PC 56:7

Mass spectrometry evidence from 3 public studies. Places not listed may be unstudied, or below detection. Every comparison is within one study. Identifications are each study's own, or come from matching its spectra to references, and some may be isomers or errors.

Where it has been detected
* basal ganglia (Mus musculus); 2 studies
* cerebellum (Mus musculus); 2 studies
* cerebral cortex (Mus musculus); 2 studies
* hippocampus (Mus musculus); 2 studies
* hypothalamus (Mus musculus); 2 studies
* medulla (Mus musculus); 2 studies
* midbrain (Mus musculus); 2 studies
* olfactory bulb (Mus musculus); 2 studies
* pons (Mus musculus); 2 studies
* thalamus (Mus musculus); 2 studies
* brain (Mus musculus); 1 study

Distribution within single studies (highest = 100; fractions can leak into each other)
* Mus musculus: cerebral cortex 100, hippocampus 83, thalamus 83, midbrain 81, down to cerebellum 47

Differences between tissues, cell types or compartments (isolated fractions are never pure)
* brain regions of 92-week-old wild-type C57BL/6N mice | cerebellum vs cerebral cortex | 2.7x lower (n=16)